Title: ADO1 (Adagio protein 1) in Arabidopsis thaliana

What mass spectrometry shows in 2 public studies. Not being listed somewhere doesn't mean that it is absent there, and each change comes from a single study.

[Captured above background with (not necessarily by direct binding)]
• FLAG-His-ZTL decoy pull-down vs FLAG-His-GFP pull-down, in anti-FLAG pull-downs from leaves of Arabidopsis thaliana Col-0 plants: quantified only in ZTL decoy (n=3)
• FLAG-His-ZTL decoy pull-down vs untransformed Col-0 pull-down, in anti-FLAG pull-downs from leaves of Arabidopsis thaliana Col-0 plants: quantified only in ZTL decoy (n=3)
• FLAG-His-ZTL decoy pull-down vs FLAG-His-GFP pull-down, both in gi-2 mutant, in anti-FLAG pull-downs from leaves of Arabidopsis thaliana gi-2 mutant plants: quantified only in ZTL decoy gi-2 (n=3)
• FLAG-His-ZTL decoy pull-down vs untransformed gi-2 pull-down, in anti-FLAG pull-downs from leaves of Arabidopsis thaliana gi-2 mutant plants: quantified only in ZTL decoy gi-2 (n=3)
• GIGANTEA-3xFLAG-6His pull-down at ZT3 vs wild-type control pull-down, in tandem affinity pull-downs (FLAG and His) from rosettes of short-day grown Arabidopsis thaliana plants: 36x (n=5)
• GIGANTEA-3xFLAG-6His pull-down at ZT7 vs wild-type control pull-down, in tandem affinity pull-downs (FLAG and His) from rosettes of short-day grown Arabidopsis thaliana plants: 37x (n=5)
• GIGANTEA-3xFLAG-6His pull-down at ZT11 vs wild-type control pull-down, in tandem affinity pull-downs (FLAG and His) from rosettes of short-day grown Arabidopsis thaliana plants: 33x (n=5)
• GIGANTEA-3xFLAG-6His pull-down at ZT15 vs wild-type control pull-down, in tandem affinity pull-downs (FLAG and His) from rosettes of short-day grown Arabidopsis thaliana plants: 29x (n=5); this study has 2 more such comparisons